# parg-1 Poly Adp-Ribose (ADP-ribose) Glycohydrolase, Caenorhabditis elegans

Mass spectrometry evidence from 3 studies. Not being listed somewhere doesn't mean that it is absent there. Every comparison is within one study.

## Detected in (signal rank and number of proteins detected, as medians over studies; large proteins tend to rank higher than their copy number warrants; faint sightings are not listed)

young adult [no. 3700 of 5400 (1 study)]
whole animal [no. 4200 of 6000 (1 study)]

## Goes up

UV-B (60 mJ/cm2, 6 h) vs mock treatment — whole L1 larvae of Caenorhabditis elegans (wild type N2) — 2.8× (n=5)
cisplatin (300 ug/ml, 6 h) vs untreated, in sek-1 mutants — 1-day-old adult Caenorhabditis elegans sek-1 mutant worms — 1.6× (n=4)